Nucleoredoxin (Nxn), Mus musculus [P97346]

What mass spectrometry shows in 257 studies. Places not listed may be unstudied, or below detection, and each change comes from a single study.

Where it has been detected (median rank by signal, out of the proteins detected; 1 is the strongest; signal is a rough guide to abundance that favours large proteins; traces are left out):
circle of Willis [rank 58 of 4000 (1 study)]
peripheral nerve [rank 79 of 2900 (1 study)]
bEnd.3 cells [rank 800 of 5300 (2 studies, 370 to 1200)]
lens fiber cells [rank 560 of 2300 (1 study)]
large intestine [rank 1000 of 7300 (1 study)]
C2C12 cells [rank 950 of 6100 (2 studies, 850 to 1000)]
podocytes [rank 1100 of 7400 (1 study)]
round spermatids [rank 1000 of 6100 (2 studies, 770 to 1200)]
anterior presomitic mesoderm [rank 1300 of 7500 (1 study)]
embryo head [rank 1300 of 7400 (1 study)]
somites [rank 1400 of 7500 (1 study)]
lens [rank 940 of 3100 (2 studies, 860 to 1000)]
3T3-L1 adipocytes [rank 810 of 2200 (1 study)]
skin fibroblasts [rank 1300 of 5400 (1 study)]
lung fibroblasts [rank 1500 of 7100 (1 study)]
tenocytes [rank 1400 of 6200 (1 study)]
muscle stem cells [rank 1500 of 6900 (1 study)]
cardiac endothelial cells [rank 850 of 2100 (1 study)]
small intestine [rank 1400 of 5200 (1 study)]
posterior presomitic mesoderm [rank 1700 of 7400 (1 study)]
C2C12 myoblasts [rank 810 of 1700 (1 study)]
granulosa cells [rank 1200 of 3200 (1 study)]
lung adenocarcinoma cells [rank 1600 of 5500 (1 study)]
soleus muscle [rank 1500 of 4800 (5 studies, 310 to 2800)]
neural progenitor cells [rank 1500 of 4600 (2 studies, 1400 to 1700)]
cerebrospinal fluid [rank 1200 of 2800 (1 study)]
head [rank 1800 of 5800 (1 study)]
neocortex [rank 1800 of 5100 (1 study)]
tail tendon [rank 1200 of 2300 (1 study)]
testis [rank 2000 of 5900 (7 studies, 1400 to 4800)]
embryonic fibroblasts [rank 2100 of 6400 (23 studies, middle half 1600 to 2400)]
C2C12 myotubes [rank 1600 of 3700 (2 studies, 1100 to 2000)]
primary myoblasts [rank 2000 of 6000 (1 study)]
astrocytes [rank 2200 of 6800 (2 studies, 1400 to 2900)]
calvarial osteoblasts [rank 1900 of 4800 (1 study)]
blood plasma [rank 1300 of 2400 (1 study)]
spermatocytes [rank 2300 of 7000 (1 study)]
thoracic aorta [rank 2500 of 7900 (1 study)]
cardiac outflow tract [rank 2300 of 6200 (1 study)]
cortical cultures [rank 1900 of 4200 (1 study)]
stomach [rank 2600 of 7700 (3 studies, 1100 to 3100)]
paw skin [rank 2500 of 6900 (2 studies, 2400 to 2500)]
cortical cultures (Mus musculus with Human alphaherpesvirus 1) [rank 1900 of 4100 (1 study)]
LLC cells [rank 2200 of 5500 (1 study)]
cortical astrocytes [rank 2400 of 6500 (1 study)]
pericytes [rank 2100 of 5000 (1 study)]
spermatogonia [rank 2600 of 7300 (1 study)]
iKras PDAC cells [rank 2200 of 5100 (1 study)]
ML-1 cells [rank 2600 of 7000 (1 study)]
gastrocnemius muscle [rank 1900 of 3800 (4 studies, 720 to 2200)]
LM3 cells [rank 2400 of 5800 (1 study)]
rectus femoris muscle [rank 1700 of 2700 (1 study)]
MEF cells [rank 2300 of 5100 (1 study)]
embryo [rank 2400 of 5400 (2 studies, 2200 to 2600)]
sciatic nerve [rank 2600 of 6400 (5 studies, 330 to 3600)]
NIH-3T3 cells [rank 2700 of 6800 (3 studies, 1600 to 2900)]
back skin [rank 2000 of 3600 (1 study)]
aortic root [rank 1700 of 2400 (1 study)]
cortical thymic epithelial cells [rank 1800 of 2900 (1 study)]
lymph node fibroblastic reticular cells [rank 1800 of 2800 (1 study)]
diaphragm [rank 2700 of 6100 (1 study)]
mIMCD3 cells [rank 2500 of 5400 (1 study)]
neuroblastoma tumor [rank 3100 of 8200 (2 studies, 3000 to 3200)]
prostate [rank 1900 of 3100 (2 studies, 1800 to 2000)]
muscle satellite cells [rank 1800 of 2700 (1 study)]
Pfa1 embryonic fibroblasts [rank 1800 of 2800 (1 study)]
blood progenitor cells [rank 3200 of 8300 (1 study)]
lung neutrophils [rank 2300 of 4200 (1 study)]
bone marrow [rank 3100 of 7600 (2 studies, 1400 to 4800)]
skeletal muscle [rank 2300 of 4200 (6 studies, 1000 to 3100)]
late 1-cell embryo [rank 2600 of 5200 (2 studies, 2200 to 2900)]
gonadal adipose tissue [rank 2900 of 6400 (1 study)]
lineage-negative bone marrow cells [rank 2300 of 4000 (1 study)]
brown adipose tissue [rank 2800 of 6000 (2 studies, 1400 to 4200)]
forepaw [rank 2100 of 3500 (1 study)]
late 2-cell embryo [rank 2600 of 5200 (2 studies, 2500 to 2700)]
nucleus pulposus [rank 2400 of 4300 (1 study)]
MII oocytes [rank 2600 of 5200 (2 studies, 2500 to 2700)]
cytotoxic T cells [rank 3000 of 6600 (5 studies, 2500 to 3800)]
pancreatic cancer cells [rank 3100 of 7100 (1 study)]
spinal cord [rank 2700 of 5300 (2 studies, 560 to 4800)]
colon [rank 3200 of 7500 (5 studies, 2600 to 4400)]
brain endothelial cells [rank 3000 of 6400 (2 studies, 2700 to 3200)]
bone marrow neutrophils [rank 2400 of 4100 (2 studies, 2100 to 2700)]
glomeruli [rank 3700 of 9700 (1 study)]
embryonic cerebral cortex [rank 3000 of 6200 (2 studies, 2900 to 3000)]
liver endothelial cells [rank 2400 of 4100 (1 study)]
γδT17 cells [rank 3000 of 6100 (1 study)]
fibroblasts [rank 3100 of 6400 (2 studies, 2900 to 3200)]
thymus [rank 3400 of 7900 (2 studies, 2700 to 4200)]
oocytes [rank 2400 of 3800 (2 studies, 2300 to 2500)]
liver sinusoidal endothelial cells [rank 3200 of 6500 (1 study)]
CGR8 cells [rank 3100 of 6000 (1 study)]
MH22a cells [rank 3200 of 6300 (1 study)]
Th17 cells [rank 3100 of 6000 (1 study)]
pancreatic epithelial cells [rank 2900 of 5400 (1 study)]
embryonic stem cells [rank 3000 of 5700 (13 studies, middle half 2700 to 3300)]
lung tumor [rank 2700 of 4400 (1 study)]
gastruloids [rank 2900 of 5000 (1 study)]
Neuro-2a cells [rank 3500 of 7200 (2 studies, 2400 to 4700)]
morula [rank 2700 of 4300 (2 studies, 2100 to 3300)]
T-cell blasts [rank 2700 of 4100 (1 study)]
hippocampal neurons [rank 3600 of 7300 (2 studies, 1700 to 5500)]
forebrain [rank 3700 of 7600 (1 study)]
Ba/F3 cells [rank 3200 of 5300 (2 studies, 3000 to 3400)]
activated CD4+ T cells [rank 3000 of 4600 (2 studies)]
pancreatic cancer organoids [rank 3200 of 5100 (1 study)]
aorta [rank 3000 of 4400 (3 studies, 2500 to 3100)]
CD8+ T cells [rank 3700 of 6800 (7 studies, 2900 to 4200)]
hypothalamus [rank 3800 of 7100 (2 studies, 3300 to 4300)]
B16 cells [rank 3400 of 5600 (1 study)]
cortical neurons [rank 3600 of 6200 (2 studies, 3500 to 3600)]
Hoxb8 progenitor cells [rank 3100 of 4800 (1 study)]
lymph node T cells [rank 3800 of 7000 (1 study)]
kidney [rank 3900 of 7500 (4 studies, 1500 to 6300)]
brain [rank 3900 of 7200 (10 studies, middle half 2400 to 4900)]
lung [rank 3800 of 7000 (9 studies, middle half 2500 to 4300)]
T cells [rank 4000 of 7400 (1 study)]
E0771 cells [rank 3600 of 6000 (1 study)]
retina [rank 3800 of 6700 (4 studies, 3000 to 4300)]
Th2 cells [rank 3900 of 7200 (2 studies, 3700 to 4100)]
adipose tissue [rank 3700 of 6500 (1 study)]
BV-2 cells [rank 4200 of 8100 (1 study)]
B16-F10 cells [rank 4000 of 7400 (1 study)]
NSC-34 cells [rank 3700 of 6300 (1 study)]
ovary [rank 3900 of 6900 (2 studies, 3900 to 4000)]
peritoneal macrophages [rank 4000 of 6800 (1 study)]
cerebellum [rank 3900 of 6500 (4 studies, 2400 to 4800)]
subcutaneous white adipose tissue [rank 4200 of 7100 (2 studies, 2900 to 5400)]
bone marrow inflammatory monocytes [rank 4200 of 6700 (1 study)]
hippocampus [rank 4000 of 6100 (2 studies, 3300 to 4600)]
hematopoietic progenitor cells [rank 4200 of 6600 (1 study)]
spleen [rank 4700 of 8300 (5 studies, 880 to 5300)]
intestine [rank 4600 of 8000 (1 study)]
small cell lung cancer cells [rank 4000 of 5700 (1 study)]
cerebral cortex [rank 4300 of 6800 (3 studies, 290 to 5100)]
B cells [rank 4600 of 7500 (1 study)]
pancreas [rank 4600 of 7400 (2 studies, 4200 to 5000)]
gonadal white adipocytes [rank 4700 of 7600 (1 study)]
dorsal root ganglion [rank 5100 of 8800 (2 studies, 4900 to 5300)]
activated B cells [rank 4800 of 7800 (2 studies, 4600 to 5000)]
kidney glomerulus [rank 5200 of 8800 (1 study)]
CD4+ T cells [rank 4800 of 7100 (4 studies, 3700 to 5100)]
mammary xenograft tumor (Homo sapiens with Mus musculus) [rank 5500 of 8100 (1 study)]
visceral adipose tissue [rank 5900 of 8700 (1 study)]
liver [rank 6800 of 11000 (1 study)]

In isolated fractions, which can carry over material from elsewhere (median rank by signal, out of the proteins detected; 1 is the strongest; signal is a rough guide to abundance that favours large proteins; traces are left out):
small intestinal epithelial cells, cytosol [rank 530 of 4900 (1 study)]
C2C12 cells, cytoplasm [rank 940 of 6900 (1 study)]
embryonic fibroblasts, cytoplasm [rank 560 of 2000 (1 study)]
bone marrow, cytoplasm [rank 1500 of 8000 (1 study)]
pancreas, soluble fraction [rank 1100 of 4000 (1 study)]

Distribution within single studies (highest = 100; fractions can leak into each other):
BV-2 cells 100, cultured microglia 45, microglia 1
large intestine 100, stomach 99, skeletal muscle 98, brain 92, down to gonadal adipose tissue 33
paw skin 100, sciatic nerve 74, dorsal spinal cord 45, dorsal root ganglion 33
fractions of neural stem cells: cytosol 100, whole 49, nucleus 5

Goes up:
3T3-L1 adipocytes differentiated in culture | Lactobacillus reuteri lysate vs untreated, day 8 of differentiation | 1.7× (n=4)
primary B cells from mouse lymph nodes | activated vs naive | 2.2× (n=3)
splenic CD23+ B cells from mice, purified and stimulated in vitro | TLR9 ligand added vs none, in wild-type B cells stimulated with anti-IgM and anti-CD40 | 1.5× (n=4)
splenic CD23+ B cells from mice, purified and stimulated in vitro | TLR9 ligand added vs none, in Rock1 knockout B cells stimulated with anti-IgM and anti-CD40 | 1.4× (n=4)
B cells purified from lymph nodes of adult C57BL/6 mice | anti-CD40 + IL-4 (40 h) vs naive | 2.6× (n=3)
B cells purified from lymph nodes of adult C57BL/6 mice | anti-IgM (40 h) vs naive | 1.8× (n=3)
B cells purified from lymph nodes of adult C57BL/6 mice | anti-IgM + anti-CD40 (40 h) vs naive | 3.1× (n=3)
B cells purified from lymph nodes of adult C57BL/6 mice | anti-IgM + anti-CD40 + IL-4 (40 h) vs naive | 3.6× (n=3)
B cells purified from lymph nodes of adult C57BL/6 mice | anti-IgM + IL-4 (40 h) vs naive | 3.3× (n=3)
primary CD4+ T cells from mice transduced with an empty vector | CD3/CD28 activation for 48 h vs non-stimulated, empty vector | 1.5× (n=4)
CD8+ T cells from wild-type mice | CD3/CD28 stimulation for 48 h vs not stimulated, Foxk1 knockout | 2.5× (n=4)
distal colon of mice | treated vs untreated | 1.6× (n=8)
mouse embryonic fibroblasts and early iPSC colonies during reprogramming with Yamanaka factors | day 3 vs day 0 of reprogramming, CYLD-deficient | 1.5× (n=3)
mouse embryonic stem cells (E14TG2a) differentiated towards epiblast-like cells | 48 h of epiblast-like cell induction vs untreated | 1.6× (n=4)
mouse embryonic stem cells (E14TG2a) differentiated towards epiblast-like cells | 72 h of epiblast-like cell induction vs untreated | 2.4× (n=4)
mouse E14Tg2a embryonic stem cells | serum/LIF steady state vs 2iL ground state | 1.8× (n=3)
mouse embryonic stem cell-derived gastruloids | 48 h vs 0 h | 2.2× (n=3)
mouse embryonic stem cell-derived gastruloids | 72 h vs 0 h | 1.8× (n=3)
mouse embryonic stem cell-derived gastruloids | 96 h vs 0 h | 2× (n=3)
mouse embryonic stem cell-derived gastruloids | 120 h vs 0 h | 2.4× (n=3)
kidney of mice with hepatocyte-specific Uox deletion and control mice | liver-specific Uox knockout vs control | 1.6× (n=6)
mouse kidney medullary (KM) cells | ethanol vs untreated, in wild-type cells | quantified only in WT EtOH (n=3)
whole lenses of postnatal day 1 C57BL/6J mice vs whole lenses of embryonic day 15.5 C57BL/6J mice | postnatal day 1 vs embryonic day 15.5, wild type | 1.3× (n=3)
Lin-negative leukemia stem cells sorted from spleens of leukemic mice | Slc6a6 (TauT) knockout vs wild type | 2.7× (n=5)
matrix vesicles isolated from extracellular matrix of MC3T3-E1 mouse osteoblast cultures | day 21 vs day 7 of osteogenic differentiation | 2× (n=3)
oocytes isolated from mouse ovaries | postnatal day 15 vs day 10 | 2.7× (n=6)
proximal colon of mice | treated vs untreated | 1.7× (n=8)
sorted male germ cells from mouse testis | early diplotene vs late pachytene spermatocytes | 1.6× (n=3)
visceral white adipose tissue of adult male C57BL/6 mice | high-fat diet vs control diet | 1.8× (n=6)

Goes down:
primary B cells from mouse lymph nodes, activated in culture | rapamycin vs no rapamycin, both with anti-IgM + anti-CD40 + IL-4 | 4.5× (n=3)
membrane fraction of bone marrow cells from INR leukemic mice co-cultured with bone marrow endothelial cells | Compound 27 Elovl1 inhibitor (7 days) vs vehicle | 2.2× (n=3)
CD8 T cells sorted from lymph nodes of P14 TCR-transgenic mice after in vitro peptide stimulation | PD184352 (2 uM) vs no inhibitor, both GP33-stimulated for 24 h | 1.9× (n=3)
decellularized extracellular matrix of colon from mice | DSS colitis day 80 vs healthy | 1.7× (n=5)
kidney of C57BL/6J mice | 4 weeks vs 1 week of age | 2.9× (n=10)
mouse embryonic fibroblast (MEF) cells | osmotic stress (sucrose 450 mosm/L, 24 h) vs control medium, both mock transfected | 2.5× (n=5)
mouse embryonic fibroblast (MEF) cells | osmotic stress (sucrose 450 mosm/L, 24 h) vs control medium, both Bpgm knockdown | 2.7× (n=5)
oocyte-like cells (mini-oocytes) induced in culture from mouse embryonic stem cells vs fully grown oocytes collected from ovaries of mice | 4F mini-oocytes (day 21) vs in vivo fully grown oocytes | 3.6× (n=3)
neocortex lysate of CD-1 mice | E15.5 vs E14 | 2.4× (n=3)
sorted male germ cells from mouse testis | zygotene vs leptotene spermatocytes | 2.2× (n=3)

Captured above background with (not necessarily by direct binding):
streptavidin pull-downs of biotin-tetrazine clicked proteins from mouse DC2.4 dendritic cells | 10 µM sterculic acid vs vehicle, no LPS | 3.3× (n=3)
streptavidin pull-downs of biotin-tetrazine clicked proteins from mouse DC2.4 dendritic cells | 10 µM sterculic acid vs vehicle, both after 100 ng/mL LPS for 24 h | 2.9× (n=3)
microcystin-LR bead pull-downs from mouse embryonic fibroblasts | microcystin-LR beads vs empty beads, double knockout cells | 2× (n=3)

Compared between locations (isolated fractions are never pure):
FACS-sorted cells from mouse embryonic stem cell-derived gastruloids | BFP-positive vs reporter-negative cells | 2.1× lower (n=3)
Mus musculus | kidney vs brain | 1.5× lower (n=2)
Mus musculus | liver vs brain | 2× lower (n=2)
mouse neural stem cells | nucleus vs whole cell input | 9.3× lower (n=4)
mouse neural stem cells | nucleus vs cytosol | 19× lower (n=4)
Mus musculus | podocytes vs endothelial cells | 2.6× higher (n=5)